TG 16:1_18:1_22:4

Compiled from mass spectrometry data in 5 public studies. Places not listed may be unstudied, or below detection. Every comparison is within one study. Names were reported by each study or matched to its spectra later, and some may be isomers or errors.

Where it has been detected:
  MIA PaCa-2 cells (Homo sapiens)  1 study
  blood plasma (Homo sapiens)  1 study
  adipocyte spheroids (Homo sapiens)  1 study
  lung (Mus musculus)  1 study
  lung (Mus musculus with Mycobacterium tuberculosis)  1 study
  bone marrow-derived macrophages (Mus musculus)  1 study

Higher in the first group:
  diabetic kidney disease vs healthy control — blood plasma of adult human donors — 1.5× (n=15)
  LPS plus IFNγ vs untreated — bone marrow-derived macrophages from mice — 19× (n=4)